Rattus norvegicus Kcnb2, Potassium voltage-gated channel subfamily B member 2 [Q63099]

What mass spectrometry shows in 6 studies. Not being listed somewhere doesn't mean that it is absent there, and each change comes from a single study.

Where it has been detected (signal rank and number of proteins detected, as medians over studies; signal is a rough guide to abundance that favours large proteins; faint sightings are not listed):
- frontal cortex — #3500 of 6700 (1 study)
- spinal cord — #3600 of 6000 (2 studies, 3100 to 4000)
- hippocampus — #5200 of 8500 (2 studies, 4400 to 6000)

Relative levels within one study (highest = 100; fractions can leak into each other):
- fractions of INS-1E cells: nucleus 100, whole 16, membranes 14

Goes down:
- spinal cord of adult Sprague-Dawley rats; cryoapplication spinal cord injury site vs intact (15 h): 2.8-fold (n=2)

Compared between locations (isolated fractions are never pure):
- Rattus norvegicus INS-1E cells; nucleus vs total lysate: 5.7-fold higher (n=3)